**Homo sapiens URI1 – Unconventional prefoldin RPB5 interactor 1 (entries 1 to 236 of 473)**

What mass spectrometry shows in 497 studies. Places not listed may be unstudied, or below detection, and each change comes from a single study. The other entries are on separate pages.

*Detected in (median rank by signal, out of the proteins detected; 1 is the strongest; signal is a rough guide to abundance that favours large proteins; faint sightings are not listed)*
- 2-cell embryo — no. 1000 of 6100 (1 study)
- stratum corneum — no. 820 of 3500 (1 study)
- germinal vesicle oocytes — no. 1200 of 6000 (1 study)
- myotubes — no. 1100 of 4800 (1 study)
- KCNR cells — no. 1500 of 8700 (1 study)
- BeWo b30 cells — no. 1200 of 4000 (1 study)
- SW1990 cells — no. 1500 of 7000 (1 study)
- Mast97 cells — no. 1700 of 8700 (1 study)
- MAST109 cells — no. 1800 of 8700 (1 study)
- BLM cells — no. 2100 of 7700 (1 study)
- Hs 578T cells — no. 1800 of 5500 (1 study)
- ARPE-19 cells — no. 2000 of 6600 (2 studies, 990 to 3000)
- MO3.13 cells — no. 1000 of 1600 (1 study)
- AMO-1 cells — no. 1800 of 5300 (1 study)
- MD55A3 cells — no. 2300 of 7700 (1 study)
- SK-MEL-28 cells — no. 2800 of 11000 (1 study)
- A549 cells (Homo sapiens with Influenza A virus) — no. 2500 of 8600 (3 studies, 2200 to 2600)
- HCT-15 cells — no. 2100 of 5900 (2 studies, 1100 to 3100)
- SEM cells — no. 2500 of 8100 (1 study)
- SKOV3-IP1 cells — no. 2200 of 6300 (1 study)
- DAOY cells — no. 2300 of 7000 (1 study)
- blastocyst — no. 2100 of 5800 (1 study)
- pancreatic cancer cells — no. 2400 of 7000 (2 studies, 2200 to 2600)
- HFFF-TERT fibroblasts — no. 2400 of 6900 (2 studies, 2000 to 2900)
- neural progenitor cells — no. 2600 of 7500 (2 studies, 1800 to 3300)
- LPS141 cells — no. 2700 of 8200 (1 study)
- fibroblasts (Homo sapiens with human cytomegalovirus) — no. 2400 of 6600 (1 study)
- glioma stem cells — no. 2700 of 8500 (2 studies, 2100 to 3400)
- EGI-1 cells — no. 2300 of 5800 (1 study)
- OV81.2 cells — no. 2600 of 7200 (1 study)
- SK-MEL-147 cells — no. 2700 of 8000 (1 study)
- SCaBER cells — no. 2200 of 5400 (1 study)
- melanoma cells — no. 2700 of 7400 (1 study)
- A549 cells (Homo sapiens with Severe acute respiratory syndrome coronavirus 2) — no. 2400 of 6000 (2 studies, 1800 to 2900)
- SK-MEL-2 cells — no. 2800 of 8000 (1 study)
- lymphoma cell lines — no. 3000 of 9100 (1 study)
- MDA-MB-468 cells — no. 2900 of 8800 (2 studies, 2800 to 3100)
- HFFF-TERT fibroblasts (Homo sapiens with Vaccinia virus) — no. 2600 of 6900 (2 studies, 2200 to 3000)
- HPAC cells — no. 2500 of 6100 (1 study)
- iPSC-derived neurons — no. 2600 of 6900 (3 studies, 1100 to 5600)
- KG-1a cells — no. 2400 of 6000 (1 study)
- UT-7 cells — no. 2400 of 5900 (1 study)
- NLF cells — no. 1900 of 3600 (1 study)
- CD8+ CAR-T cells — no. 2600 of 6400 (1 study)
- A549 cells (Homo sapiens with Simian adenovirus Y25 with Severe acute respiratory syndrome coronavirus 2) — no. 2600 of 6400 (1 study)
- mesenchymal stem cells — no. 2700 of 6900 (2 studies, 2500 to 2900)
- HFFF-TERT fibroblasts (Homo sapiens with Human betaherpesvirus 5) — no. 2800 of 7800 (1 study)
- HFFF-TERT fibroblasts (Homo sapiens with human cytomegalovirus) — no. 2800 of 7300 (1 study)
- aortic smooth muscle cells — no. 2400 of 5300 (1 study)
- colorectal tumor — no. 2900 of 8000 (2 studies, 500 to 5400)
- PeTa cells — no. 2000 of 3700 (1 study)
- LP-1 cells — no. 3000 of 8100 (1 study)
- pancreatic cancer cell lines — no. 1900 of 3500 (1 study)
- CD34+ hematopoietic stem/progenitor cells — no. 2800 of 7000 (1 study)
- mammary xenograft tumor (Homo sapiens with Mus musculus) — no. 3000 of 8100 (1 study)
- U1 cells (Homo sapiens with Human immunodeficiency virus 1) — no. 2700 of 6400 (1 study)
- NCI-H1975 cells — no. 3000 of 7900 (1 study)
- RCC4 cells — no. 2600 of 6300 (1 study)
- COR-L24 cells — no. 3100 of 8500 (1 study)
- HaCaT cells (Homo sapiens with Human alphaherpesvirus 1) — no. 2500 of 5800 (1 study)
- colon organoids — no. 2900 of 7500 (1 study)
- PSN1 cells — no. 3200 of 8900 (1 study)
- OVCAR-8 cells — no. 2700 of 6300 (2 studies, 2500 to 2900)
- OPM-2 cells — no. 3000 of 8100 (1 study)
- MV4-11 cells — no. 2800 of 6700 (5 studies, 2700 to 3500)
- cancer cell lines — no. 2800 of 6900 (2 studies, 2400 to 3300)
- HT-29 cells — no. 3100 of 8300 (4 studies, 2300 to 3900)
- pluripotent stem cells — no. 2600 of 5600 (1 study)
- Flp-In T-REx 293 cells — no. 3100 of 8300 (1 study)
- cultured adipocytes — no. 2700 of 6000 (1 study)
- MCF10A cells — no. 3000 of 7400 (3 studies, 2700 to 3800)
- luminal progenitor cells — no. 2600 of 5800 (1 study)
- HLE-B3 cells — no. 2300 of 4600 (1 study)
- DLD-1 cells — no. 3000 of 7800 (4 studies, 1400 to 3700)
- ME-1 cells — no. 2600 of 5800 (1 study)
- RMG-1 cells — no. 1700 of 2500 (1 study)
- A549 cells (Homo sapiens with Human adenovirus C serotype 5) — no. 2600 of 5600 (1 study)
- pericytes (Homo sapiens with Severe acute respiratory syndrome coronavirus 2) — no. 2800 of 6500 (1 study)
- MIA PaCa-2 cells — no. 2700 of 6100 (7 studies, 1500 to 3400)
- SW1463 cells — no. 3200 of 8600 (1 study)
- DU145 cells — no. 2800 of 6200 (2 studies, 2000 to 3500)
- glioblastoma cells — no. 3300 of 8700 (2 studies, 3200 to 3400)
- H1299 cells — no. 3000 of 7300 (3 studies, 2700 to 3400)
- U2OS cells — no. 3000 of 7000 (10 studies, middle half 2800 to 3400)
- urothelial cells — no. 3100 of 7500 (1 study)
- SNU-387 cells — no. 2800 of 6300 (2 studies, 2400 to 3200)
- urothelial cells (Homo sapiens with BK polyomavirus) — no. 3100 of 7500 (1 study)
- UPMM3 cells — no. 2000 of 3200 (1 study)
- KURAMOCHI cells — no. 2500 of 5100 (1 study)
- cardiac organoids — no. 2900 of 6600 (1 study)
- SET-2 cells — no. 2700 of 5900 (1 study)
- NIH:OVCAR-3 cells — no. 2500 of 4900 (1 study)
- SH-SY5Y cells — no. 3100 of 7500 (11 studies, middle half 3000 to 3500)
- NCI-H2030 cells — no. 3200 of 7900 (1 study)
- colorectal cancer organoids — no. 2800 of 6200 (1 study)
- OVCAR-3 cells — no. 3100 of 7300 (3 studies, 1000 to 3600)
- pericytes (Homo sapiens with Human immunodeficiency virus 1 with Severe acute respiratory syndrome coronavirus 2) — no. 2900 of 6500 (1 study)
- HFFF2 cells (Homo sapiens with Human betaherpesvirus 5) — no. 3000 of 6800 (1 study)
- A2780 cells — no. 3100 of 7300 (3 studies, 2700 to 3900)
- A549-ACE2 cells (Homo sapiens with Severe acute respiratory syndrome coronavirus 2) — no. 2800 of 6000 (2 studies, 2500 to 3200)
- A-498 cells — no. 3100 of 7400 (1 study)
- A549 cells — no. 3000 of 6700 (22 studies, middle half 2300 to 3300)
- RKO cells — no. 3100 of 7000 (5 studies, 1200 to 4200)
- MEG-01 cells — no. 3100 of 7300 (2 studies, 2500 to 3800)
- fibroblasts (Homo sapiens with Murine respirovirus) — no. 3200 of 7300 (1 study)
- BT-549 cells — no. 2900 of 6100 (2 studies, 1800 to 4000)
- tumor pericytes — no. 2800 of 5600 (1 study)
- PANC-1 cells — no. 3300 of 7800 (3 studies, 2600 to 3500)
- keratinocytes — no. 2600 of 4900 (1 study)
- ERα-CALUX cells — no. 2600 of 4700 (1 study)
- NCI-H929 cells — no. 3400 of 8500 (1 study)
- cancer-associated fibroblasts — no. 3000 of 6400 (1 study)
- iPSC-derived endothelial cells — no. 3100 of 6700 (1 study)
- Flp-In 293 cells — no. 3300 of 7700 (1 study)
- 22Rv1 cells — no. 3100 of 6700 (3 studies, 2800 to 4400)
- AsPC-1 cells — no. 3100 of 6700 (1 study)
- MDA-MB-231 cells — no. 3000 of 6100 (12 studies, middle half 2400 to 3600)
- bone marrow plasma cells — no. 2400 of 3900 (1 study)
- KBM-7 cells — no. 3300 of 7500 (1 study)
- H460 cells — no. 3100 of 6500 (1 study)
- VL-17A cells — no. 3000 of 6100 (1 study)
- 1321N1 cells — no. 3900 of 11000 (1 study)
- HFFF2 cells — no. 3100 of 6700 (1 study)
- NBL-S cells — no. 2400 of 3900 (1 study)
- NB1 cells — no. 3500 of 8300 (2 studies, 2900 to 4100)
- A1847 cells — no. 2500 of 4400 (1 study)
- IMR-90 cells — no. 3300 of 7500 (1 study)
- TEX cells — no. 3100 of 6800 (1 study)
- A549-ACE2 cells — no. 3000 of 6000 (2 studies, 2700 to 3300)
- HEK293 Flp-In cells — no. 3500 of 8400 (1 study)
- MEL202 R625G-DEG cells — no. 3400 of 7900 (1 study)
- KM12SM cells — no. 3100 of 6700 (1 study)
- WaGa cells (Homo sapiens with Merkel cell polyomavirus) — no. 2500 of 4200 (1 study)
- Jurkat cells — no. 3200 of 6700 (12 studies, middle half 2500 to 3400)
- OE33 cells — no. 2400 of 3700 (1 study)
- renal proximal tubular epithelial cells (Homo sapiens with BK polyomavirus) — no. 3400 of 7500 (1 study)
- NALM-6 cells — no. 3500 of 8100 (1 study)
- HCCLM3 cells — no. 3000 of 5800 (1 study)
- QH cells — no. 2300 of 3500 (1 study)
- hTERT RPE-1 cells — no. 3400 of 7800 (2 studies, 3400 to 3500)
- cholangiocytes — no. 3400 of 7500 (1 study)
- HUVEC-CS cells — no. 3000 of 5900 (1 study)
- OVSAHO cells — no. 2800 of 5000 (1 study)
- HEK293 cells — no. 3300 of 7100 (31 studies, middle half 2500 to 3800)
- renal proximal tubular epithelial cells — no. 3400 of 7500 (1 study)
- HMy2.C1R cells — no. 3500 of 7700 (1 study)
- iPSC-derived neuronal cells — no. 3400 of 7600 (1 study)
- sperm — no. 2800 of 5000 (1 study)
- Panc 10.05 cells — no. 2900 of 5500 (1 study)
- U937 cells — no. 3100 of 6100 (4 studies, 2900 to 3400)
- HCT116 cells — no. 3300 of 6700 (17 studies, middle half 3100 to 3600)
- SK-N-BE(2) cells — no. 3300 of 6800 (2 studies)
- RC-K8 cells — no. 3600 of 7800 (1 study)
- LS180 cells — no. 4200 of 11000 (1 study)
- mobilized peripheral blood CD34+ cells — no. 3700 of 8300 (1 study)
- KM12C cells — no. 3300 of 6800 (1 study)
- K562 cells — no. 3400 of 7000 (17 studies, middle half 2500 to 3500)
- Caco-2 cells — no. 3400 of 7100 (2 studies, 2100 to 4800)
- choroid plexus organoids — no. 3200 of 6300 (1 study)
- breast tumor — no. 2800 of 4900 (3 studies, 2600 to 4500)
- A549-ACE2 cells (Homo sapiens with Severe acute respiratory syndrome-related coronavirus) — no. 3100 of 5700 (1 study)
- neural stem cells — no. 3700 of 8400 (2 studies, 3500 to 3900)
- OCI-AML5 cells — no. 3100 of 5900 (1 study)
- iPSC-derived astrocytes — no. 3400 of 6900 (2 studies, 2700 to 4100)
- pancreatic neuroendocrine neoplasm — no. 3500 of 7000 (1 study)
- HT-1080 cells — no. 3800 of 8500 (2 studies, 3700 to 4000)
- OCI-Ly1 cells — no. 3700 of 7900 (1 study)
- SUM159PT cells — no. 3300 of 6400 (3 studies, 3000 to 4200)
- Kasumi-1 cells — no. 3000 of 5000 (2 studies, 2700 to 3200)
- iPSC-derived dopaminergic neurons — no. 3900 of 8800 (1 study)
- PLB-985 cells — no. 3200 of 5900 (1 study)
- TIG-3 cells — no. 3400 of 6700 (1 study)
- SW620 cells — no. 3500 of 6800 (3 studies, 2800 to 3700)
- LM2 cells — no. 3600 of 7400 (1 study)
- AML cells — no. 3200 of 5700 (3 studies, 2300 to 3900)
- HEK293T cells — no. 3500 of 6700 (24 studies, middle half 2800 to 3800)
- LM3 cells — no. 3100 of 5300 (1 study)
- A431 cells — no. 3800 of 8000 (2 studies, 3200 to 4400)
- DKFZ-BT40 cells — no. 3200 of 5600 (1 study)
- OCI-AML3 cells — no. 3300 of 6000 (1 study)
- iPSC-derived macrophages — no. 4100 of 9100 (1 study)
- SKM-1 cells — no. 3300 of 6000 (1 study)
- Caco-2 cells (Homo sapiens with Severe acute respiratory syndrome coronavirus 2) — no. 3300 of 6100 (2 studies, 2000 to 4700)
- AGS cells — no. 3100 of 5300 (3 studies, 2400 to 3500)
- MM.1S cells — no. 3500 of 6800 (5 studies, 3100 to 3500)
- trophectoderm-like cells — no. 4000 of 8600 (1 study)
- HEL92.1.7 cells — no. 3300 of 5800 (1 study)
- EOL-1 cells — no. 3300 of 5900 (1 study)
- iPSC-derived neural cells — no. 3900 of 8300 (1 study)
- HAP1 cells — no. 3600 of 7100 (9 studies, middle half 3400 to 4400)
- pericytes — no. 3500 of 6500 (1 study)
- embryonic stem cells — no. 3900 of 8100 (4 studies, 3300 to 5000)
- MOLM-13 cells — no. 3800 of 7600 (2 studies, 3500 to 4000)
- A549-hACE2 cells — no. 3500 of 6700 (1 study)
- T-ALL cells — no. 3700 of 7500 (1 study)
- A549-hACE2 cells (Homo sapiens with Severe acute respiratory syndrome coronavirus 2) — no. 3600 of 6700 (1 study)
- MRC-5 cells — no. 3000 of 4700 (2 studies, 2300 to 3700)
- leukemic stem/progenitor cells — no. 3900 of 7800 (1 study)
- Merkel cell carcinoma xenograft tumor (Homo sapiens with Mus musculus) — no. 4500 of 11000 (1 study)
- T-REx-293 cells — no. 3700 of 7100 (2 studies, 3300 to 4100)
- SNU-C5 cells — no. 3900 of 8000 (1 study)
- PC-3 cells — no. 3800 of 7500 (4 studies, 3300 to 4600)
- iPSC-derived myoblasts — no. 3300 of 5700 (1 study)
- A549 cells (Homo sapiens with Influenza B virus) — no. 3200 of 5300 (1 study)
- SNU-C5 cells (Homo sapiens with Escherichia coli) — no. 4200 of 9100 (1 study)
- iPSC-derived astrocytes (Homo sapiens with JC polyomavirus) — no. 3800 of 7600 (1 study)
- fibroblasts — no. 3700 of 7000 (2 studies, 3200 to 4200)
- JJN-3 cells — no. 4100 of 8400 (1 study)
- MM6 cells — no. 3400 of 5900 (1 study)
- SW480 cells — no. 3900 of 7900 (5 studies, 3000 to 4600)
- GAMG cells — no. 3600 of 6600 (1 study)
- KG-1 cells — no. 3400 of 6000 (1 study)
- Mono-Mac-6 cells — no. 3400 of 6000 (1 study)
- GSC456 glioblastoma stem cells — no. 3700 of 7000 (1 study)
- EBC-1 cells — no. 3800 of 7100 (1 study)
- Ishikawa cells — no. 3700 of 6800 (1 study)
- jejunal enteroids — no. 3700 of 6700 (1 study)
- colon cancer cells — no. 3500 of 6100 (1 study)
- patient-derived tumoroids — no. 3700 of 6600 (1 study)
- MCF-7 cells — no. 4000 of 7600 (12 studies, middle half 3500 to 4200)
- ovarian tumor — no. 4100 of 8100 (2 studies, 2800 to 5400)
- HEL cells — no. 3400 of 5500 (1 study)
- HL-60 cells — no. 3500 of 5800 (2 studies, 3000 to 3900)
- MRC-5 cells (Homo sapiens with Simian adenovirus Y25 with Severe acute respiratory syndrome coronavirus 2) — no. 3500 of 5900 (1 study)
- RS4;11 cells — no. 3500 of 5800 (1 study)
- dermal fibroblasts — no. 3600 of 6300 (2 studies, 2300 to 5000)
- TT cells — no. 4100 of 8100 (1 study)
- SD-1 cells — no. 3500 of 5700 (1 study)
- NCI-H292 cells — no. 3500 of 6000 (1 study)
- BT-474 cells — no. 3600 of 6100 (3 studies, 1700 to 4100)
- tumor — no. 3600 of 6200 (1 study)
- IGROV1 cells — no. 3300 of 5200 (1 study)
- BT-20 cells — no. 4200 of 8100 (1 study)
- midbrain organoids — no. 3700 of 6300 (1 study)
- lentoid bodies — no. 4300 of 8700 (1 study)
- KMS-34 cells — no. 3200 of 4700 (1 study)